**Staphylococcus aureus lacD – Tagatose 1,6-diphosphate aldolase**

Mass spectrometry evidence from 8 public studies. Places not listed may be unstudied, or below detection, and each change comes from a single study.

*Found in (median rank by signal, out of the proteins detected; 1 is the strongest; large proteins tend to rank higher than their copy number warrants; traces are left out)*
  cultured cells  rank 560 of 1500 (5 studies, 64 to 1100)

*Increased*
  monensin-resistant mutant 4 vs susceptible parent strain [Staphylococcus aureus USA300 JE2 strains grown in Mueller-Hinton broth]: 1.5x (n=2)
  6 h vs 3 h of growth [cells of Staphylococcus aureus USA300 LAC grown in TSB]: 5.6x (n=4)
  16 h vs 3 h of growth [cells of Staphylococcus aureus USA300 LAC grown in TSB]: 13x (n=4)

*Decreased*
  stationary phase vs exponential phase [Staphylococcus aureus NCTC8325 cultures in Mueller-Hinton broth]: 2.6x (n=4)
  nanopillar surface NW-850-5 vs smooth titanium control surface [Staphylococcus aureus Newman cells recovered from titanium discs after 24 h]: 1.8x (n=3)
  monensin-resistant mutant 1 vs susceptible parent strain [Staphylococcus aureus USA300 JE2 strains grown in Mueller-Hinton broth]: 1.7x (n=2)
  monensin-resistant mutant 2 vs susceptible parent strain [Staphylococcus aureus USA300 JE2 strains grown in Mueller-Hinton broth]: 3.2x (n=2)
  3.13 µM I16 vs DMSO, exponential phase [Staphylococcus aureus NCTC 8325 cultures in exponential growth phase]: 1.8x (n=3)
  500 µM 2,2-dipyridyl (6 h) vs untreated [Staphylococcus aureus USA300 LAC wild-type cells grown in TSB]: quantified only in untreated (n=3)